== Acetolactate synthase 1, chloroplastic (ALS1) in Oryza sativa ==

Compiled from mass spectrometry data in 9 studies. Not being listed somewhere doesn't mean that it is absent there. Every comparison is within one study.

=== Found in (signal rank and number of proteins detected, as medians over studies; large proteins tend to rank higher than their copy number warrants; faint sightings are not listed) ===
  seed; no. 680 of 6000 (1 study)
  leaf (Oryza sativa with Magnaporthe oryzae); no. 570 of 2300 (1 study)
  shoot; no. 990 of 4300 (1 study)
  shoot (Oryza sativa with Rhizoctonia solani); no. 1000 of 4300 (1 study)
  leaf; no. 1500 of 6800 (6 studies, 440 to 5100)
  seedling; no. 1400 of 4200 (1 study)
  anther; no. 1100 of 1700 (1 study)

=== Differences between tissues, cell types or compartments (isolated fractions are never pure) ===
  Oryza sativa | seed vs leaf | 3.6x higher (n=3)